Title: eas-1 (Probable Golgi transport protein 1), Caenorhabditis elegans [Q20263]

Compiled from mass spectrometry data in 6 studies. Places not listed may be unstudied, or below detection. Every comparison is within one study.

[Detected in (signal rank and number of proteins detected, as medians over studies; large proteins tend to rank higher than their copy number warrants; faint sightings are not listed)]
  whole organism | #1900 of 4200 (2 studies, 1600 to 2300)
  whole body | #2400 of 5100 (3 studies, 1800 to 2500)
  whole animal | #4100 of 6000 (1 study)

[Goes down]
  whole adult C. elegans worms; day 5 vs day 1 of adulthood, wild type: 6.6x (n=4)
  whole adult C. elegans worms; day 15 vs day 1 of adulthood, wild type: quantified only in WT day 1 (n=4)